**GRK2 G protein-coupled receptor kinase, Sus scrofa [A0A5G2QNH5]**

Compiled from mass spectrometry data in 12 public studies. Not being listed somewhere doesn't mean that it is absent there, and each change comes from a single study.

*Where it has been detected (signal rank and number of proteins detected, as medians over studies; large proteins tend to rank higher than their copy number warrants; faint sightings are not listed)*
  cerebral cortex; rank 1100 of 4600 (1 study)
  lung; rank 2000 of 6100 (1 study)
  peripheral blood mononuclear cells; rank 1500 of 2800 (1 study)
  caudate nucleus; rank 2400 of 5100 (1 study)
  lung; rank 2300 of 4600 (1 study)
  pancreas; rank 2900 of 6500 (2 studies, 1800 to 4000)
  proximal colon; rank 2200 of 3500 (1 study)
  pancreatic ductal organoids; rank 3900 of 8300 (1 study)
  anterior pituitary cells; rank 3700 of 6400 (1 study)
  endometrium; rank 3400 of 5100 (1 study)
  right atrium; rank 3500 of 5200 (1 study)
  left ventricle; rank 3500 of 5000 (1 study)
  left atrium; rank 3600 of 5200 (1 study)
  liver; rank 3800 of 5600 (1 study)